## CLASP1 – Uncharacterized protein in Gallus gallus

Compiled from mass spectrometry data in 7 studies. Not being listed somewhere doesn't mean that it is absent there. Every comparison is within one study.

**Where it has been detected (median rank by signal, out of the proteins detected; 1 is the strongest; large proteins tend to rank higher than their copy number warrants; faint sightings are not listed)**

brain	rank 1100 of 6300 (1 study)
bursa of Fabricius (Gallus gallus with Reticuloendotheliosis virus)	rank 1200 of 5600 (1 study)
DT40 cells	rank 1300 of 5100 (2 studies, 1100 to 1500)
chondrogenic micromass culture	rank 1700 of 5900 (1 study)
midbrain	rank 2100 of 5800 (1 study)

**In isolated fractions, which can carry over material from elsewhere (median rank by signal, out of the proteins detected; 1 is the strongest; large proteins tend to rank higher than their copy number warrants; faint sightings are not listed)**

DT40 cells, chromatin	rank 1600 of 5700 (1 study)

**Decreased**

chondrogenic micromass cultures from chicken embryonic limb bud chondroprogenitor cells; day 15 vs day 1 of chondrogenic culture: 2.3x (n=3)
chondrogenic micromass cultures from chicken embryonic limb bud chondroprogenitor cells; day 6 vs day 1 of chondrogenic culture: 1.9x (n=3)

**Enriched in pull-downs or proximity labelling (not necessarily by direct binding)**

pull-downs of centriolar satellites from sucrose gradient fractions of chicken DT40 cells expressing PCM1-GFP; anti-GFP pull-down of PCM1-GFP vs IgG control pull-down: 770x (n=5)
pull-downs of centriolar satellites from sucrose gradient fractions of chicken STIL knockout DT40 cells expressing PCM1-GFP; anti-GFP pull-down of PCM1-GFP vs IgG control pull-down, in STIL knockout cells: quantified only in anti-GFP PCM1 (n=4)
pull-downs of centriolar satellites from sucrose gradient fractions of chicken CEP152 knockout DT40 cells expressing PCM1-GFP; anti-GFP pull-down of PCM1-GFP vs IgG control pull-down, in CEP152 knockout cells: quantified only in anti-GFP PCM1 (n=3)

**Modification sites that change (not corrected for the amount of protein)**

S576 phosphorylation (A0A1D5NYY2): chicken embryos (blastoderm); 4 h incubation at 37.8 °C vs diapause: 1.8x higher (n=3)